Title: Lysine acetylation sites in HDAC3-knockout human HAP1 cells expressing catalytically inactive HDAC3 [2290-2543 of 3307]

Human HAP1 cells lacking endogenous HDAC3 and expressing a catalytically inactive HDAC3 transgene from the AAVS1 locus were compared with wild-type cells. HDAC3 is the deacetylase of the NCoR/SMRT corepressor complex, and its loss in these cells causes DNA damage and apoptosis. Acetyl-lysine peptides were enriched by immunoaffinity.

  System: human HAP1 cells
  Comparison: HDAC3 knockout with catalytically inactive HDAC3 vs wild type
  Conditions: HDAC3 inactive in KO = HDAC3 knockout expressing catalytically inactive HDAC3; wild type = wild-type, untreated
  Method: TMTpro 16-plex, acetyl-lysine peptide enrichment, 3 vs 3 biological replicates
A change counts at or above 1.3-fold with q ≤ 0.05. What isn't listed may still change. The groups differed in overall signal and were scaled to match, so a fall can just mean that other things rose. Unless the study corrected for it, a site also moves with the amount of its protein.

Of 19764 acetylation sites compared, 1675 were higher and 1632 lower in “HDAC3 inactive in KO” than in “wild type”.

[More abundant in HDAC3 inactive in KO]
ELAVL1 K55 [Q15717]: 1.4x, 3/3 agree, q=0.05; PMPCA K135 [Q10713]: 1.4x, 3/3 agree, q=0.03; FAF2 K367 [Q96CS3]: 1.4x, 3/3 agree, q=0.02; SMARCE1 K305 [Q969G3]: 1.4x, 3/3 agree, q=0.05; NOP58 K475 [Q9Y2X3]: 1.4x, 3/3 agree, q=0.04; TOP2A K1454 [P11388]: 1.4x, 3/3 agree, q=0.02; MAGED1 K79 [Q9Y5V3]: 1.4x, 3/3 agree, q=0.03; YY1 K362 [P25490]: 1.4x, 3/3 agree, q=0.03; TOP2A K1011 [P11388]: 1.4x, 3/3 agree, q=0.03; QSER1 K1259 [Q2KHR3]: 1.4x, 3/3 agree, q=0.02; UIMC1 K607 [Q96RL1]: 1.4x, 2/2 agree, q=0.05; NOP58 K426 [Q9Y2X3]: 1.4x, 2/2 agree, q=0.04; ILF2 K109 [Q12905]: 1.4x, 3/3 agree, q=0.03; AKAP8L K439 [Q9ULX6]: 1.4x, 3/3 agree, q=0.02; TOP2A K529 [P11388]: 1.4x, 3/3 agree, q=0.02; MCM5 K256 [P33992]: 1.4x, 3/3 agree, q=0.02; EIF2AK4 K525 [Q9P2K8]: 1.4x, 3/3 agree, q=0.02; CHAMP1 K490 [Q96JM3]: 1.4x, 3/3 agree, q=0.02; HSPA9 K567 [P38646]: 1.4x, 3/3 agree, q=0.03; CDC5L K447 [Q99459]: 1.4x, 3/3 agree, q=0.04; RNF138 K103 [Q8WVD3]: 1.4x, 3/3 agree, q=0.02; PUM3 K588 [Q15397]: 1.4x, 3/3 agree, q=0.02; DHCR24 K367 [Q15392]: 1.4x, 3/3 agree, q=0.03; TCF20 K555 [Q9UGU0]: 1.4x, 3/3 agree, q=0.02; RBM14 K135 [Q96PK6]: 1.4x, 3/3 agree, q=0.04; DAZAP1 K43 [Q96EP5]: 1.4x, 3/3 agree, q=0.04.
TMA16 K169 [Q96EY4]: 1.4x, 3/3 agree, q=0.03; PDCD11 K122 [Q14690]: 1.4x, 3/3 agree, q=0.02; KMT2C K3706 [Q8NEZ4]: 1.4x, 3/3 agree, q=0.04; WTAP K268 [Q15007]: 1.4x, 3/3 agree, q=0.04; TCOF1 K74 [Q13428]: 1.4x, 3/3 agree, q=0.04; SF3B2 K409 [Q13435]: 1.4x, 3/3 agree, q=0.04; DDX21 K387 [Q9NR30]: 1.4x, 3/3 agree, q=0.05; RBM28 K505 [Q9NW13]: 1.4x, 3/3 agree, q=0.02; UNG K49 [P13051]: 1.4x, 3/3 agree, q=0.02; P4HB K308 [P07237]: 1.4x, 3/3 agree, q=0.04; AKAP8 K396 [O43823]: 1.4x, 3/3 agree, q=0.03; PRRC2C K2097 [Q9Y520]: 1.4x, 3/3 agree, q=0.04; RECQL5 K869 [O94762]: 1.4x, 3/3 agree, q=0.03; RIF1 K1588 [Q5UIP0]: 1.4x, 3/3 agree, q=0.02; NUP85 K92 [Q9BW27]: 1.4x, 3/3 agree, q=0.03; TCOF1 K746 [Q13428]: 1.4x, 3/3 agree, q=0.05; PDCD11 K1725 [Q14690]: 1.4x, 3/3 agree, q=0.02; DNTTIP2 K746 [Q5QJE6]: 1.4x, 3/3 agree, q=0.03; URB1 K1909 [O60287]: 1.4x, 3/3 agree, q=0.03; SMCHD1 K463 [A6NHR9]: 1.4x, 3/3 agree, q=0.04; LPP K461 [Q93052]: 1.4x, 3/3 agree, q=0.02; PRPF38B K521 [Q5VTL8]: 1.4x, 3/3 agree, q=0.04; CHAMP1 K335 [Q96JM3]: 1.4x, 3/3 agree, q=0.03; KIAA0232 K787 [Q92628]: 1.4x, 3/3 agree, q=0.02; PROSER1 K126 [Q86XN7]: 1.4x, 2/2 agree, q=0.05; CENPV K63 [Q7Z7K6]: 1.4x, 3/3 agree, q=0.04.
LRPPRC K941 [P42704]: 1.4x, 3/3 agree, q=0.02; CANX K537 [P27824]: 1.4x, 3/3 agree, q=0.03; SF3A2 K194 [Q15428]: 1.4x, 2/2 agree, q=0.05; DDX49 K293 [Q9Y6V7]: 1.4x, 2/2 agree, q=0.05; TPR K1144 [P12270]: 1.4x, 3/3 agree, q=0.02; MAML1 K166 [Q92585]: 1.4x, 3/3 agree, q=0.03; RIF1 K1721 [Q5UIP0]: 1.4x, 3/3 agree, q=0.03; NCOA6 K2058 [Q14686]: 1.4x, 3/3 agree, q=0.02; UTP6 K177 [Q9NYH9]: 1.4x, 3/3 agree, q=0.02; DDX56 K513 [Q9NY93]: 1.4x, 3/3 agree, q=0.02; ZNF691 K196 [Q5VV52]: 1.4x, 3/3 agree, q=0.04; IK K137 [Q13123]: 1.4x, 3/3 agree, q=0.05; KRR1 K73 [Q13601]: 1.4x, 3/3 agree, q=0.02; STRN4 K146 [Q9NRL3]: 1.4x, 3/3 agree, q=0.02; SUPT6H K29 [Q7KZ85]: 1.4x, 3/3 agree, q=0.02; ASXL1 K559 [Q8IXJ9]: 1.4x, 3/3 agree, q=0.02; CAMK2D K69 [Q13557]: 1.4x, 3/3 agree, q=0.02; HNRNPH1 K35 [P31943]: 1.4x, 3/3 agree, q=0.02; CDK9 K18 [P50750]: 1.4x, 3/3 agree, q=0.03; CREBBP K1216 [Q92793]: 1.4x, 3/3 agree, q=0.05; CHAF1A K467 [Q13111]: 1.4x, 3/3 agree, q=0.03; DHCR24 K76 [Q15392]: 1.4x, 3/3 agree, q=0.02; ZFC3H1 K1071 [O60293]: 1.4x, 3/3 agree, q=0.03; GLYR1 K302 [Q49A26]: 1.4x, 2/2 agree, q=0.05; ZNF217 K741 [O75362]: 1.4x, 3/3 agree, q=0.03; THRAP3 K346 [Q9Y2W1]: 1.4x, 2/2 agree, q=0.04.
PDCD11 K418 [Q14690]: 1.4x, 2/2 agree, q=0.05; HEXB K465 [P07686]: 1.4x, 3/3 agree, q=0.02; KIF18B K696 [Q86Y91]: 1.4x, 3/3 agree, q=0.02; RPF2 K56 [Q9H7B2]: 1.4x, 3/3 agree, q=0.05; SMARCA4 K1365 [P51532]: 1.4x, 3/3 agree, q=0.03; POLR1E K80 [Q9GZS1]: 1.4x, 3/3 agree, q=0.02; EEF1G K434 [P26641]: 1.4x, 3/3 agree, q=0.04; BMS1 K762 [Q14692]: 1.4x, 2/2 agree, q=0.04; CCNB1 K25 [P14635]: 1.4x, 3/3 agree, q=0.03; KIF23 K444 [Q02241]: 1.4x, 3/3 agree, q=0.02; FDFT1 K138 [P37268]: 1.4x, 3/3 agree, q=0.04; PYM1 K150 [Q9BRP8]: 1.4x, 3/3 agree, q=0.02; NOP58 K152 [Q9Y2X3]: 1.4x, 3/3 agree, q=0.04; MYH10 K1809 [P35580]: 1.4x, 3/3 agree, q=0.02; IGF2BP3 K242 [O00425]: 1.4x, 3/3 agree, q=0.03; TPX2 K626 [Q9ULW0]: 1.4x, 3/3 agree, q=0.04; UTP20 K1319 [O75691]: 1.4x, 3/3 agree, q=0.02; WAPL K604 [Q7Z5K2]: 1.4x, 3/3 agree, q=0.02; TOP2A K425 [P11388]: 1.4x, 3/3 agree, q=0.05; UHRF1 K500 [Q96T88]: 1.4x, 3/3 agree, q=0.03; RTN4 K1179 [Q9NQC3]: 1.4x, 3/3 agree, q=0.03; PPIE K134 [Q9UNP9]: 1.4x, 3/3 agree, q=0.03; MYH10 K1224 [P35580]: 1.4x, 3/3 agree, q=0.04; SUMO1 K16 [P63165]: 1.4x, 3/3 agree, q=0.04; ZNF644 K192 [Q9H582]: 1.4x, 3/3 agree, q=0.02; SF3B1 K858 [O75533]: 1.4x, 3/3 agree, q=0.02.
YY1 K305 [P25490]: 1.4x, 3/3 agree, q=0.03; BLM K29 [P54132]: 1.4x, 3/3 agree, q=0.02; DDX24 K601 [Q9GZR7]: 1.4x, 3/3 agree, q=0.02; NIP7 K53 [Q9Y221]: 1.4x, 3/3 agree, q=0.03; SAFB2 K83 [Q14151]: 1.4x, 3/3 agree, q=0.04; RSL1D1 K100 [O76021]: 1.4x, 3/3 agree, q=0.02; ZNF346 K95 [Q9UL40]: 1.4x, 3/3 agree, q=0.03; RRP9 K25 [O43818]: 1.4x, 3/3 agree, q=0.03; PDCD11 K1457 [Q14690]: 1.4x, 3/3 agree, q=0.02; ST13 K353 [P50502]: 1.4x, 3/3 agree, q=0.05; RBM12B K389 [Q8IXT5]: 1.4x, 3/3 agree, q=0.04; NR2C1 K196 [P13056]: 1.4x, 3/3 agree, q=0.03; RSL1D1 K188 [O76021]: 1.4x, 3/3 agree, q=0.03; PSMD3 K404 [O43242]: 1.4x, 3/3 agree, q=0.05; YARS2 K49 [Q9Y2Z4]: 1.4x, 3/3 agree, q=0.02; NCL K70 [P19338]: 1.4x, 3/3 agree, q=0.05; SMU1 K337 [Q2TAY7]: 1.4x, 3/3 agree, q=0.03; TSPYL1 K130 [Q9H0U9]: 1.4x, 3/3 agree, q=0.03; DDX18 K577 [Q9NVP1]: 1.4x, 3/3 agree, q=0.02; N4BP2 K1440 [Q86UW6]: 1.4x, 3/3 agree, q=0.03; WDHD1 K314 [O75717]: 1.4x, 3/3 agree, q=0.02; DHCR24 K376 [Q15392]: 1.4x, 3/3 agree, q=0.03; MYH9 K940 [P35579]: 1.4x, 3/3 agree, q=0.04.

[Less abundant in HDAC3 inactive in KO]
RAD23B K29 [P54727]: 1.4x, 3/3 agree, q=0.02; CLPB K541 [Q9H078]: 1.4x, 3/3 agree, q=0.02; PFDN5 K42 [Q99471]: 1.4x, 3/3 agree, q=0.02; TXNL1 K102 [O43396]: 1.4x, 3/3 agree, q=0.02; IDH3B K187 [O43837]: 1.4x, 3/3 agree, q=0.04; ATP1B1 K216 [P05026]: 1.4x, 3/3 agree, q=0.02; TFG K103 [Q92734]: 1.4x, 3/3 agree, q=0.04; CNDP2 K91 [Q96KP4]: 1.4x, 3/3 agree, q=0.02; ANXA6 K406 [P08133]: 1.4x, 2/2 agree, q=0.05; SERBP1 K320 [Q8NC51]: 1.4x, 3/3 agree, q=0.04; TARS1 K583 [P26639]: 1.4x, 3/3 agree, q=0.04; IMMT K304 [Q16891]: 1.4x, 2/2 agree, q=0.05.
BPNT1 K245 [O95861]: 1.4x, 3/3 agree, q=0.02; CLPB K441 [Q9H078]: 1.4x, 3/3 agree, q=0.03; HIRIP3 K444 [Q9BW71]: 1.4x, 3/3 agree, q=0.02; SRM K277 [P19623]: 1.4x, 3/3 agree, q=0.05; CALM3 K22 [P0DP25]: 1.4x, 3/3 agree, q=0.04; HMGB1 K50 [P09429]: 1.4x, 3/3 agree, q=0.05; HARS1 K443 [P12081]: 1.4x, 3/3 agree, q=0.02; GATAD2B K454 [Q8WXI9]: 1.4x, 3/3 agree, q=0.03; SMC2 K330 [O95347]: 1.4x, 3/3 agree, q=0.04; CPD K1047 [O75976]: 1.4x, 3/3 agree, q=0.03; MTMR1 K237 [Q13613]: 1.4x, 3/3 agree, q=0.02; MYH9 K1330 [P35579]: 1.4x, 3/3 agree, q=0.05.
POLD2 K260 [P49005]: 1.4x, 3/3 agree, q=0.02; MDH1 K236 [P40925]: 1.4x, 3/3 agree, q=0.05; PCNP K81 [Q8WW12]: 1.4x, 3/3 agree, q=0.02; PAK2 K62 [Q13177]: 1.4x, 3/3 agree, q=0.03; CISD1 K104 [Q9NZ45]: 1.4x, 3/3 agree, q=0.02; HMGB3 K125 [O15347]: 1.4x, 3/3 agree, q=0.02; ATP1A1 K773 [P05023]: 1.4x, 3/3 agree, q=0.04; EIF5B K1095 [O60841]: 1.4x, 3/3 agree, q=0.03; PABPC1 K213 [P11940]: 1.4x, 3/3 agree, q=0.03; ENO1 K81 [P06733]: 1.4x, 3/3 agree, q=0.05; TTF2 K839 [Q9UNY4]: 1.4x, 3/3 agree, q=0.03; BLMH K68 [Q13867]: 1.4x, 3/3 agree, q=0.02.
BROX K158 [Q5VW32]: 1.4x, 3/3 agree, q=0.04; PAK2 K501 [Q13177]: 1.4x, 3/3 agree, q=0.02; KIF5B K67 [P33176]: 1.4x, 3/3 agree, q=0.03; STIP1 K237 [P31948]: 1.4x, 3/3 agree, q=0.03; H2AC25 K119 [Q7L7L0]: 1.4x, 3/3 agree, q=0.04; EIF2S3 K87 [P41091]: 1.4x, 3/3 agree, q=0.03; IPO5 K806 [O00410]: 1.4x, 3/3 agree, q=0.03; HSPA8 K531 [P11142]: 1.4x, 3/3 agree, q=0.04; SPTAN1 K633 [Q13813]: 1.4x, 3/3 agree, q=0.03; LRRC1 K19 [Q9BTT6]: 1.4x, 3/3 agree, q=0.03; ESD K200 [P10768]: 1.4x, 3/3 agree, q=0.03; RAN K71 [P62826]: 1.4x, 3/3 agree, q=0.04.
CMPK1 K88 [P30085]: 1.4x, 3/3 agree, q=0.02; TALDO1 K203 [P37837]: 1.4x, 3/3 agree, q=0.03; GGCT K140 [O75223]: 1.4x, 3/3 agree, q=0.03; SMYD5 K212 [Q6GMV2]: 1.4x, 3/3 agree, q=0.02; NAXE K269 [Q8NCW5]: 1.4x, 3/3 agree, q=0.02; HSP90AA1 K631 [P07900]: 1.4x, 3/3 agree, q=0.03; HMGB2 K127 [P26583]: 1.4x, 3/3 agree, q=0.04; HSPA4L K53 [O95757]: 1.4x, 3/3 agree, q=0.02; KIF5B K430 [P33176]: 1.4x, 3/3 agree, q=0.03; PSMG2 K96 [Q969U7]: 1.4x, 3/3 agree, q=0.04; SMC2 K1160 [O95347]: 1.4x, 3/3 agree, q=0.02; EEFSEC K175 [P57772]: 1.4x, 3/3 agree, q=0.05.
AHSA1 K39 [O95433]: 1.4x, 3/3 agree, q=0.02; TRIP13 K190 [Q15645]: 1.4x, 3/3 agree, q=0.03; RPS7 K160 [P62081]: 1.4x, 3/3 agree, q=0.04; EDC4 K852 [Q6P2E9]: 1.4x, 2/2 agree, q=0.05; PSMG2 K154 [Q969U7]: 1.4x, 3/3 agree, q=0.03; PSMB7 K225 [Q99436]: 1.4x, 3/3 agree, q=0.03; YWHAQ K157 [P27348]: 1.4x, 3/3 agree, q=0.04; IDI1 K169 [Q13907]: 1.4x, 3/3 agree, q=0.02; TPD52L2 K175 [O43399]: 1.4x, 3/3 agree, q=0.04; RNF149 K121 [Q8NC42]: 1.4x, 3/3 agree, q=0.03; ERCC1 K243 [P07992]: 1.4x, 3/3 agree, q=0.02; AK3 K171 [Q9UIJ7]: 1.4x, 3/3 agree, q=0.03.
LDHA K243 [P00338]: 1.4x, 3/3 agree, q=0.04; CCT4 K338 [P50991]: 1.4x, 3/3 agree, q=0.04; EPRS1 K1389 [P07814]: 1.4x, 3/3 agree, q=0.03; HSPA8 K500 [P11142]: 1.4x, 3/3 agree, q=0.03; TALDO1 K219 [P37837]: 1.4x, 3/3 agree, q=0.03; XRCC6 K392 [P12956]: 1.4x, 3/3 agree, q=0.04; SBDS K98 [Q9Y3A5]: 1.4x, 3/3 agree, q=0.04; PGD K64 [P52209]: 1.4x, 3/3 agree, q=0.04; GCN1 K424 [Q92616]: 1.4x, 3/3 agree, q=0.03; PYGL K787 [P06737]: 1.4x, 3/3 agree, q=0.03; CHURC1-FNTB K111 [B4DL54]: 1.4x, 3/3 agree, q=0.03; UBE2E3 K54 [Q969T4]: 1.4x, 3/3 agree, q=0.03.
YARS1 K380 [P54577]: 1.4x, 3/3 agree, q=0.03; OGDH K251 [Q02218]: 1.4x, 3/3 agree, q=0.05; FKBP4 K282 [Q02790]: 1.4x, 3/3 agree, q=0.03; AASDHPPT K180 [Q9NRN7]: 1.4x, 3/3 agree, q=0.02; CLIP4 K672 [Q8N3C7]: 1.4x, 3/3 agree, q=0.05; CLIC4 K238 [Q9Y696]: 1.4x, 3/3 agree, q=0.04; PDCD6IP K627 [Q8WUM4]: 1.4x, 3/3 agree, q=0.02; CACYBP K171 [Q9HB71]: 1.4x, 3/3 agree, q=0.04; PYGB K811 [P11216]: 1.4x, 3/3 agree, q=0.05; ANXA2 K227 [P07355]: 1.4x, 3/3 agree, q=0.04; PPA1 K70 [Q15181]: 1.4x, 3/3 agree, q=0.02; DNAJA2 K46 [O60884]: 1.4x, 3/3 agree, q=0.03.
CHCHD3 K63 [Q9NX63]: 1.4x, 3/3 agree, q=0.03; PARP1 K548 [P09874]: 1.4x, 3/3 agree, q=0.05; MAP2K3 K105 [P46734]: 1.4x, 3/3 agree, q=0.03; PSME1 K190 [Q06323]: 1.4x, 3/3 agree, q=0.02; VPS35 K662 [Q96QK1]: 1.4x, 3/3 agree, q=0.02; CHMP4B K45 [Q9H444]: 1.4x, 3/3 agree, q=0.04; TFRC K344 [P02786]: 1.4x, 3/3 agree, q=0.02; COX6B1 K42 [P14854]: 1.4x, 3/3 agree, q=0.04; ACADS K51 [P16219]: 1.4x, 3/3 agree, q=0.03; EIF2A K169 [Q9BY44]: 1.4x, 3/3 agree, q=0.02; TOMM34 K272 [Q15785]: 1.4x, 3/3 agree, q=0.02; RACK1 K271 [P63244]: 1.4x, 3/3 agree, q=0.05.
GLRX3 K96 [O76003]: 1.4x, 3/3 agree, q=0.04; RACK1 K185 [P63244]: 1.4x, 3/3 agree, q=0.03; FASN K2426 [P49327]: 1.4x, 3/3 agree, q=0.03; UBA1 K443 [P22314]: 1.4x, 3/3 agree, q=0.03; ARMC6 K208 [Q6NXE6]: 1.4x, 3/3 agree, q=0.05; SMC4 K268 [Q9NTJ3]: 1.4x, 3/3 agree, q=0.03; TMX1 K130 [Q9H3N1]: 1.4x, 3/3 agree, q=0.05; PPP2R1A K107 [P30153]: 1.4x, 3/3 agree, q=0.04; MCCC2 K64 [Q9HCC0]: 1.4x, 3/3 agree, q=0.02; ENO1 K420 [P06733]: 1.4x, 3/3 agree, q=0.04; DIAPH2 K932 [O60879]: 1.4x, 3/3 agree, q=0.04; CSE1L K607 [P55060]: 1.4x, 3/3 agree, q=0.04.
EIF2B3 K208 [Q9NR50]: 1.4x, 3/3 agree, q=0.03; PSTPIP2 K74 [Q9H939]: 1.4x, 3/3 agree, q=0.03; TXN K81 [P10599]: 1.4x, 3/3 agree, q=0.03; CFL2 K44 [Q9Y281]: 1.4x, 3/3 agree, q=0.03; CACYBP K59 [Q9HB71]: 1.4x, 3/3 agree, q=0.03; IGBP1 K276 [P78318]: 1.4x, 3/3 agree, q=0.02; IVD K348 [P26440]: 1.4x, 3/3 agree, q=0.02.